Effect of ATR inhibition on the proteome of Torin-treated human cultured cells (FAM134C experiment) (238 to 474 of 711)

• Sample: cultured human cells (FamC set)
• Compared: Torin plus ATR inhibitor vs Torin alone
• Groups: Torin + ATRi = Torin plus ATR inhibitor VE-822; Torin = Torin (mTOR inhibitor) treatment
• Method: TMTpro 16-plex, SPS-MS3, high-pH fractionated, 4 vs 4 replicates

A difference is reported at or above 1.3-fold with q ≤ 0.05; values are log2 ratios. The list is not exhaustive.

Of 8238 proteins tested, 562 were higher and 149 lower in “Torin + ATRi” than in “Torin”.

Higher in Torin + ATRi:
CD320 antigen (CD320) [Q9NPF0]: +0.8, q=0.0003; Autophagy-related protein 2 homolog A (ATG2A) [Q2TAZ0]: +0.8, q=5e-05; Sodium-dependent neutral amino acid transporter B(0)AT2 (SLC6A15) [Q9H2J7]: +0.8, q=6e-05; Anoctamin-10 (ANO10) [Q9NW15]: +0.8, q=0.0002; Cationic amino acid transporter 2 (SLC7A2) [P52569]: +0.8, q=1e-05; Laminin subunit alpha-1 (LAMA1) [P25391]: +0.8, q=7e-05; Torsin-2A (TOR2A) [Q5JU69]: +0.8, q=0.0004; Lysophosphatidylcholine acyltransferase 1 (LPCAT1) [Q8NF37]: +0.8, q=4e-06; B-cell receptor-associated protein 31 (BCAP31) [P51572]: +0.8, q=0.0006; NPC intracellular cholesterol transporter 1 (NPC1) [O15118]: +0.8, q=2e-05; Erlin-2 (ERLIN2) [O94905]: +0.8, q=7e-06; Lathosterol oxidase (SC5D) [O75845]: +0.8, q=0.0002; Zinc finger FYVE domain-containing protein 1 (ZFYVE1) [Q9HBF4]: +0.8, q=2e-06; Glia-derived nexin (SERPINE2) [P07093]: +0.8, q=0.001; Methylsterol monooxygenase 1 (MSMO1) [Q15800]: +0.7, q=0.0009; NPC intracellular cholesterol transporter 2 (NPC2) [P61916]: +0.7, q=4e-05; Cathepsin B (CTSB) [P07858]: +0.7, q=2e-05; FYVE and coiled-coil domain-containing protein 1 (FYCO1) [Q9BQS8]: +0.7, q=1e-06; Gap junction alpha-1 protein (GJA1) [P17302]: +0.7, q=0.001; Glycerophosphodiester phosphodiesterase 1 (GDE1) [Q9NZC3]: +0.7, q=0.002; 3-ketodihydrosphingosine reductase (KDSR) [Q06136]: +0.7, q=0.0003.
Interferon-stimulated gene 20 kDa protein (ISG20) [Q96AZ6]: +0.7, q=3e-05; Sodium-coupled neutral amino acid transporter 7 (SLC38A7) [Q9NVC3]: +0.7, q=0.0002; ICOS ligand (ICOSLG) [O75144]: +0.7, q=0.0001; Procathepsin L (CTSL) [P07711]: +0.7, q=1e-05; Cyclin-dependent kinase inhibitor 1B (CDKN1B) [P46527]: +0.7, q=0.009; 2-oxoglutarate and iron-dependent oxygenase domain-containing protein 2 (OGFOD2) [Q6N063]: +0.7, q=0.002; Ubiquitin-conjugating enzyme E2 G2 (UBE2G2) [P60604]: +0.7, q=0.0002; Transcription factor MafG (MAFG) [O15525]: +0.7, q=3e-06; Class E basic helix-loop-helix protein 40 (BHLHE40) [O14503]: +0.7, q=0.0001; Rho-related GTP-binding protein RhoB (RHOB) [P62745]: +0.7, q=3e-05; Atlastin-2 (ATL2) [Q8NHH9]: +0.7, q=6e-06; Syntaxin-3 (STX3) [Q13277]: +0.7, q=0.0001; Optineurin (OPTN) [Q96CV9]: +0.7, q=1e-06; TNFAIP3-interacting protein 1 (TNIP1) [Q15025]: +0.7, q=6e-06; Calcium-binding and coiled-coil domain-containing protein 2 (CALCOCO2) [Q13137]: +0.7, q=5e-05; Protein canopy homolog 2 (CNPY2) [Q9Y2B0]: +0.7, q=0.004; Protein spinster homolog 1 (SPNS1) [Q9H2V7]: +0.7, q=0.0004; 2-hydroxyacyl-CoA lyase 2 (ILVBL) [A1L0T0]: +0.7, q=8e-06; Peptidyl-glycine alpha-amidating monooxygenase (PAM) [P19021]: +0.7, q=0.01; Protein canopy homolog 4 (CNPY4) [Q8N129]: +0.7, q=0.0003; Receptor expression-enhancing protein 5 (REEP5) [Q00765]: +0.7, q=6e-06.
Stomatin (STOM) [P27105]: +0.7, q=3e-06; Myb/SANT-like DNA-binding domain-containing protein 4 (MSANTD4) [Q8NCY6]: +0.7, q=0.0002; Myb/SANT-like DNA-binding domain-containing protein 3 (MSANTD3) [Q96H12]: +0.7, q=0.0002; Tumor necrosis factor alpha-induced protein 3 (TNFAIP3) [P21580]: +0.7, q=0.0004; G-protein coupled receptor-associated sorting protein 2 (GPRASP2) [Q96D09]: +0.7, q=4e-05; Ras-related protein Rab-43 (RAB43) [Q86YS6]: +0.7, q=9e-05; H(+)/Cl(-) exchange transporter 5 (CLCN5) [P51795]: +0.7, q=0.0003; Wolframin (WFS1) [O76024]: +0.7, q=0.004; Neuron navigator 2 (NAV2) [Q8IVL1]: +0.7, q=0.001; Follistatin (FST) [P19883]: +0.7, q=0.0006; Epoxide hydrolase 1 (EPHX1) [P07099]: +0.7, q=0.0002; Tigger transposable element-derived protein 2 (TIGD2) [Q4W5G0]: +0.7, q=0.0006; Long-chain fatty acid transport protein 6 (SLC27A6) [Q9Y2P4]: +0.7, q=9e-05; Phosphatidylinositol 4-kinase type 2-alpha (PI4K2A) [Q9BTU6]: +0.7, q=5e-06; CYFIP-related Rac1 interactor A (CYRIA) [Q9H0Q0]: +0.7, q=0.02; Sterol O-acyltransferase 1 (SOAT1) [P35610]: +0.7, q=1e-05; Membrane-associated progesterone receptor component 1 (PGRMC1) [O00264]: +0.7, q=1e-05; Small COPII coat GTPase SAR1B (SAR1B) [Q9Y6B6]: +0.7, q=0.002; Bax inhibitor 1 (TMBIM6) [P55061]: +0.7, q=4e-05; Endoplasmic reticulum junction formation protein lunapark (LNPK) [Q9C0E8]: +0.6, q=1e-05; Fatty acyl-CoA reductase 1 (FAR1) [Q8WVX9]: +0.6, q=0.0003.
V-type proton ATPase subunit S1 (ATP6AP1) [Q15904]: +0.6, q=0.0003; Lanosterol synthase (LSS) [P48449]: +0.6, q=3e-05; Early growth response protein 1 (EGR1) [P18146]: +0.6, q=0.0009; TNF receptor-associated factor 4 (TRAF4) [Q9BUZ4]: +0.6, q=0.0004; Solute carrier family 25 member 33 (SLC25A33) [Q9BSK2]: +0.6, q=0.04; Ras-related protein Rab-9A (RAB9A) [P51151]: +0.6, q=6e-05; Cation-independent mannose-6-phosphate receptor (IGF2R) [P11717]: +0.6, q=1e-05; Small COPII coat GTPase SAR1A (SAR1A) [Q9NR31]: +0.6, q=0.0003; Inositol 1,4,5-trisphosphate receptor-interacting protein (ITPRIP) [Q8IWB1]: +0.6, q=0.0001; Endoplasmic reticulum resident protein 29 (ERP29) [P30040]: +0.6, q=8e-05; H(+)/Cl(-) exchange transporter 6 (CLCN6) [P51797]: +0.6, q=0.001; Serine/threonine-protein kinase ULK1 (ULK1) [O75385]: +0.6, q=0.0003; Toll-interacting protein (TOLLIP) [Q9H0E2]: +0.6, q=2e-06; Signal peptidase complex subunit 1 (SPCS1) [Q9Y6A9]: +0.6, q=0.0004; Myeloid-derived growth factor (MYDGF) [Q969H8]: +0.6, q=1e-05; Transcription factor JunB (JUNB) [P17275]: +0.6, q=3e-05; RUS family member 1 (RUSF1) [Q96GQ5]: +0.6, q=3e-05; Cysteine-rich motor neuron 1 protein (CRIM1) [Q9NZV1]: +0.6, q=2e-05; Erlin-1 (ERLIN1) [O75477]: +0.6, q=0.0001; Target of Myb1 membrane trafficking protein (TOM1) [O60784]: +0.6, q=2e-05; Cathepsin D (CTSD) [P07339]: +0.6, q=0.0003.
Tubulointerstitial nephritis antigen-like (TINAGL1) [Q9GZM7]: +0.6, q=0.006; NHL repeat-containing protein 3 (NHLRC3) [Q5JS37]: +0.6, q=0.0004; WW domain-binding protein 2 (WBP2) [Q969T9]: +0.6, q=0.0002; Inositol 1,4,5-trisphosphate receptor-interacting protein-like 2 (ITPRIPL2) [Q3MIP1]: +0.6, q=0.0002; Monoglyceride lipase (MGLL) [Q99685]: +0.6, q=0.0008; Sodium-coupled neutral amino acid symporter 1 (SLC38A1) [Q9H2H9]: +0.6, q=0.0003; Large neutral amino acids transporter small subunit 3 (SLC43A1) [O75387]: +0.6, q=0.001; Differentially expressed in FDCP 8 homolog (DEF8) [Q6ZN54]: +0.6, q=9e-05; Transforming acidic coiled-coil-containing protein 1 (TACC1) [O75410]: +0.6, q=2e-05; Chitobiosyldiphosphodolichol beta-mannosyltransferase (ALG1) [Q9BT22]: +0.6, q=0.0005; CDGSH iron-sulfur domain-containing protein 2 (CISD2) [Q8N5K1]: +0.6, q=3e-05; Sterol-4-alpha-carboxylate 3-dehydrogenase, decarboxylating (NSDHL) [Q15738]: +0.6, q=0.003; Junction-mediating and -regulatory protein (JMY) [Q8N9B5]: +0.6, q=0.006; Plastin-2 (LCP1) [P13796]: +0.6, q=0.001; Unconventional myosin-If (MYO1F) [O00160]: +0.6, q=0.01; Torsin-1A (TOR1A) [O14656]: +0.6, q=0.0002; B-cell receptor-associated protein 29 (BCAP29) [Q9UHQ4]: +0.6, q=0.0002; Oxysterol-binding protein-related protein 8 (OSBPL8) [Q9BZF1]: +0.6, q=0.0002; Transmembrane protein 120A (TMEM120A) [Q9BXJ8]: +0.6, q=0.008; Ubiquitin carboxyl-terminal hydrolase 20 (USP20) [Q9Y2K6]: +0.6, q=0.0008; Transmembrane protein 19 (TMEM19) [Q96HH6]: +0.6, q=0.0001.
Torsin-1A-interacting protein 2 (TOR1AIP2) [Q8NFQ8]: +0.6, q=0.002; DGAT1/2-independent enzyme synthesizing storage lipids (TMEM68) [Q96MH6]: +0.6, q=0.0009; Low-density lipoprotein receptor (LDLR) [P01130]: +0.6, q=0.001; Serine palmitoyltransferase 1 (SPTLC1) [O15269]: +0.6, q=4e-05; 5'-3' DNA helicase ZGRF1 (ZGRF1) [Q86YA3]: +0.6, q=0.04; Ras-related protein Rab-33B (RAB33B) [Q9H082]: +0.6, q=7e-05; Spartin (SPART) [Q8N0X7]: +0.6, q=0.0004; Receptor expression-enhancing protein 4 (REEP4) [Q9H6H4]: +0.6, q=3e-05; Lysosomal cobalamin transport escort protein LMBD1 (LMBRD1) [Q9NUN5]: +0.6, q=0.005; Gamma-secretase subunit APH-1A (APH1A) [Q96BI3]: +0.6, q=0.003; DnaJ homolog subfamily B member 14 (DNAJB14) [Q8TBM8]: +0.6, q=0.0005; TBC1 domain family member 20 (TBC1D20) [Q96BZ9]: +0.6, q=0.007; Eukaryotic translation initiation factor 2-alpha kinase 3 (EIF2AK3) [Q9NZJ5]: +0.6, q=0.0009; Nucleobindin-1 (NUCB1) [Q02818]: +0.6, q=0.0004; Phorbol-12-myristate-13-acetate-induced protein 1 (PMAIP1) [Q13794]: +0.6, q=0.001; Glycerol-3-phosphate acyltransferase 4 (GPAT4) [Q86UL3]: +0.6, q=0.0002; Monoacylglycerol lipase ABHD6 (ABHD6) [Q9BV23]: +0.6, q=8e-05; Retinol dehydrogenase 11 (RDH11) [Q8TC12]: +0.6, q=1e-05; Acyl-coenzyme A diphosphatase FITM2 (FITM2) [Q8N6M3]: +0.6, q=0.0005; Cation-dependent mannose-6-phosphate receptor (M6PR) [P20645]: +0.6, q=3e-05; Dolichyldiphosphatase 1 (DOLPP1) [Q86YN1]: +0.6, q=0.001.
Alpha-1,3/1,6-mannosyltransferase ALG2 (ALG2) [Q9H553]: +0.6, q=8e-05; Osteopetrosis-associated transmembrane protein 1 (OSTM1) [Q86WC4]: +0.6, q=0.002; ER membrane protein complex subunit 5 (MMGT1) [Q8N4V1]: +0.6, q=0.0005; Phosphatidylinositol N-acetylglucosaminyltransferase subunit A (PIGA) [P37287]: +0.6, q=0.0003; Ras-related protein Rab-18 (RAB18) [Q9NP72]: +0.6, q=7e-06; Ras-related protein Rab-21 (RAB21) [Q9UL25]: +0.6, q=9e-06; Pituitary tumor-transforming gene 1 protein-interacting protein (PTTG1IP) [P53801]: +0.6, q=0.0007; Extended synaptotagmin-1 (ESYT1) [Q9BSJ8]: +0.6, q=0.0004; GDP-Man:Man(3)GlcNAc(2)-PP-Dol alpha-1,2-mannosyltransferase (ALG11) [Q2TAA5]: +0.6, q=5e-05; Hexokinase HKDC1 (HKDC1) [Q2TB90]: +0.6, q=0.0005; Monoacylglycerol lipase ABHD2 (ABHD2) [P08910]: +0.6, q=0.002; ER membrane protein complex subunit 6 (EMC6) [Q9BV81]: +0.6, q=0.003; Renin receptor (ATP6AP2) [O75787]: +0.6, q=5e-05; Ras-related protein Rab-32 (RAB32) [Q13637]: +0.6, q=2e-05; ER membrane protein complex subunit 2 (EMC2) [Q15006]: +0.6, q=2e-05; Non-lysosomal glucosylceramidase (GBA2) [Q9HCG7]: +0.6, q=0.0008; HLA class I histocompatibility antigen, C alpha chain (HLA-C) [P10321]: +0.6, q=0.0005; Inositol polyphosphate 5-phosphatase K (INPP5K) [Q9BT40]: +0.6, q=0.0004; Lysosome-associated membrane glycoprotein 1 (LAMP1) [P11279]: +0.6, q=0.0003; Antigen peptide transporter 1 (TAP1) [Q03518]: +0.6, q=0.003; UDP-N-acetylhexosamine pyrophosphorylase-like protein 1 (UAP1L1) [Q3KQV9]: +0.6, q=9e-05.
Derlin-1 (DERL1) [Q9BUN8]: +0.6, q=9e-05; Heat shock 70 kDa protein 13 (HSPA13) [P48723]: +0.6, q=0.004; Ergosterol biosynthetic protein 28 homolog (ERG28) [Q9UKR5]: +0.6, q=0.006; ETS translocation variant 5 (ETV5) [P41161]: +0.5, q=0.02; Ubiquitin-like protein ATG12 (ATG12) [O94817]: +0.5, q=0.0005; Fibroblast growth factor receptor 1 (FGFR1) [P11362]: +0.5, q=0.0003; EGF domain-specific O-linked N-acetylglucosamine transferase (EOGT) [Q5NDL2]: +0.5, q=0.001; Motile sperm domain-containing protein 2 (MOSPD2) [Q8NHP6]: +0.5, q=6e-05; Long-chain fatty acid transport protein 4 (SLC27A4) [Q6P1M0]: +0.5, q=3e-05; Protein AHNAK2 (AHNAK2) [Q8IVF2]: +0.5, q=6e-05; Calnexin (CANX) [P27824]: +0.5, q=0.002; Translocation protein SEC62 (SEC62) [Q99442]: +0.5, q=0.0002; RING finger protein 11 (RNF11) [Q9Y3C5]: +0.5, q=0.0005; ETS translocation variant 4 (ETV4) [P43268]: +0.5, q=0.0004; Endoplasmic reticulum lectin 1 (ERLEC1) [Q96DZ1]: +0.5, q=0.0006; Alpha-ketoglutarate-dependent dioxygenase alkB homolog 3 (ALKBH3) [Q96Q83]: +0.5, q=0.02; Lysosomal protective protein (CTSA) [P10619]: +0.5, q=0.005; Synaptophysin-like protein 2 (SYPL2) [Q5VXT5]: +0.5, q=0.002; Zinc finger protein 697 (ZNF697) [Q5TEC3]: +0.5, q=0.001; Thioredoxin domain-containing protein 11 (TXNDC11) [Q6PKC3]: +0.5, q=0.002; Receptor expression-enhancing protein 3 (REEP3) [Q6NUK4]: +0.5, q=0.0004.
Matrix metalloproteinase-9 (MMP9) [P14780]: +0.5, q=0.01; Palmitoyltransferase ZDHHC20 (ZDHHC20) [Q5W0Z9]: +0.5, q=0.0006; Heme oxygenase 2 (HMOX2) [P30519]: +0.5, q=4e-05; SH2 domain-containing protein 5 (SH2D5) [Q6ZV89]: +0.5, q=0.001; Palmitoyltransferase ZDHHC4 (ZDHHC4) [Q9NPG8]: +0.5, q=0.01; Calumenin (CALU) [O43852]: +0.5, q=0.0003; Etoposide-induced protein 2.4 homolog (EI24) [O14681]: +0.5, q=0.0003; Sprouty-related, EVH1 domain-containing protein 2 (SPRED2) [Q7Z698]: +0.5, q=0.001; Intermediate conductance calcium-activated potassium channel protein 4 (KCNN4) [O15554]: +0.5, q=0.005; N-acetylglucosamine-6-sulfatase (GNS) [P15586]: +0.5, q=0.0002; General transcription factor II-I repeat domain-containing protein 1 (GTF2IRD1) [Q9UHL9]: +0.5, q=0.004; Vacuolar ATPase assembly protein VMA12 (VMA12) [Q8N511]: +0.5, q=0.0005; Glucosaminyl-phosphatidylinositol-acyltransferase PIGW (PIGW) [Q7Z7B1]: +0.5, q=0.003; Peptidyl-prolyl cis-trans isomerase B (PPIB) [P23284]: +0.5, q=0.002; Guanine nucleotide exchange protein SMCR8 (SMCR8) [Q8TEV9]: +0.5, q=8e-05; Trimeric intracellular cation channel type B (TMEM38B) [Q9NVV0]: +0.5, q=0.001; Pre-B-cell leukemia transcription factor-interacting protein 1 (PBXIP1) [Q96AQ6]: +0.5, q=0.01; Endoplasmic reticulum membrane protein complex subunit 7 (EMC7) [Q9NPA0]: +0.5, q=6e-05; Protein FAM241B (FAM241B) [Q96D05]: +0.5, q=0.0009; Palmitoyltransferase ZDHHC13 (ZDHHC13) [Q8IUH4]: +0.5, q=5e-05; H(+)/Cl(-) exchange transporter 7 (CLCN7) [P51798]: +0.5, q=0.0006.
Lanosterol 14-alpha demethylase (CYP51A1) [Q16850]: +0.5, q=8e-05; Sphingosine-1-phosphate phosphatase 1 (SGPP1) [Q9BX95]: +0.5, q=0.0002; Neuropilin-1 (NRP1) [O14786]: +0.5, q=0.02; Dehydrodolichyl diphosphate synthase complex subunit DHDDS (DHDDS) [Q86SQ9]: +0.5, q=0.0009; Anthrax toxin receptor 1 (ANTXR1) [Q9H6X2]: +0.5, q=0.002; Ras-related protein Rab-31 (RAB31) [Q13636]: +0.5, q=5e-05; Consortin (CNST) [Q6PJW8]: +0.5, q=0.003; Leucine-rich repeat and calponin homology domain-containing protein 4 (LRCH4) [O75427]: +0.5, q=0.0004; Guanine nucleotide exchange factor C9orf72 (C9orf72) [Q96LT7]: +0.5, q=0.003; Thioredoxin-related transmembrane protein 2 (TMX2) [Q9Y320]: +0.5, q=0.004; Torsin-1B (TOR1B) [O14657]: +0.5, q=0.0005; Protein FAM83G (FAM83G) [A6ND36]: +0.5, q=0.0001; Peroxiredoxin-4 (PRDX4) [Q13162]: +0.5, q=0.0004; Transmembrane protein 51 (TMEM51) [Q9NW97]: +0.5, q=0.01; Vesicle-associated membrane protein-associated protein A (VAPA) [Q9P0L0]: +0.5, q=0.0004; V-type proton ATPase 16 kDa proteolipid subunit c (ATP6V0C) [P27449]: +0.5, q=0.0006; Collagen alpha-1(XIII) chain (COL13A1) [Q5TAT6]: +0.5, q=0.01.

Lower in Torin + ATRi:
Carbohydrate sulfotransferase 4 (CHST4) [Q8NCG5]: -0.4, q=0.01; Legumain (LGMN) [Q99538]: -0.4, q=0.003; DNA repair protein RAD51 homolog 2 (RAD51B) [O15315]: -0.4, q=0.02; NACHT, LRR and PYD domains-containing protein 10 (NLRP10) [Q86W26]: -0.4, q=0.04; RNA-binding motif, single-stranded-interacting protein 3 (RBMS3) [Q6XE24]: -0.4, q=0.002; Zinc finger protein 850 (ZNF850) [A8MQ14]: -0.4, q=0.03; Beta-catenin-interacting protein 1 (CTNNBIP1) [Q9NSA3]: -0.4, q=0.008; Prostaglandin F2 receptor negative regulator (PTGFRN) [Q9P2B2]: -0.4, q=0.003; Nuclear distribution protein nudE-like 1 (NDEL1) [Q9GZM8]: -0.4, q=0.02; Tumor necrosis factor alpha-induced protein 8-like protein 1 (TNFAIP8L1) [Q8WVP5]: -0.4, q=0.01; EF-hand domain-containing protein 1 (EFHC1) [Q5JVL4]: -0.4, q=0.004; Tensin-1 (TNS1) [Q9HBL0]: -0.4, q=0.0001; Adhesion G protein-coupled receptor E5 (ADGRE5) [P48960]: -0.4, q=0.03.
SH3 domain-binding protein 4 (SH3BP4) [Q9P0V3]: -0.4, q=9e-05; Layilin (LAYN) [Q6UX15]: -0.4, q=0.02; Thiamine-triphosphatase (THTPA) [Q9BU02]: -0.4, q=0.01; Mediator of RNA polymerase II transcription subunit 21 (MED21) [Q13503]: -0.4, q=0.005; Tubulin alpha-3D chain (TUBA3D) [P0DPH8]: -0.4, q=0.02; Lysyl oxidase homolog 2 (LOXL2) [Q9Y4K0]: -0.4, q=0.002; Zinc finger protein 239 (ZNF239) [Q16600]: -0.4, q=0.005; 14 kDa phosphohistidine phosphatase (PHPT1) [Q9NRX4]: -0.4, q=0.04; Unconventional myosin-XVIIIb (MYO18B) [Q8IUG5]: -0.4, q=0.0003; Cyclin-dependent kinase 6 (CDK6) [Q00534]: -0.4, q=0.02; Dual specificity calcium/calmodulin-dependent 3',5'-cyclic nucleotide phosphodiesterase 1C (PDE1C) [Q14123]: -0.4, q=0.009; E3 ubiquitin-protein ligase Praja-2 (PJA2) [O43164]: -0.4, q=0.006; Regulator of G-protein signaling 12 (RGS12) [O14924]: -0.4, q=0.0009.
Neurogranin (NRGN) [Q92686]: -0.4, q=0.03; Biogenesis of lysosome-related organelles complex 1 subunit 5 (BLOC1S5) [Q8TDH9]: -0.4, q=0.04; Centromere protein K (CENPK) [Q9BS16]: -0.4, q=0.05; Cysteine protease ATG4C (ATG4C) [Q96DT6]: -0.4, q=0.04; Transcription elongation factor A N-terminal and central domain-containing protein 2 (TCEANC2) [Q96MN5]: -0.4, q=0.0007.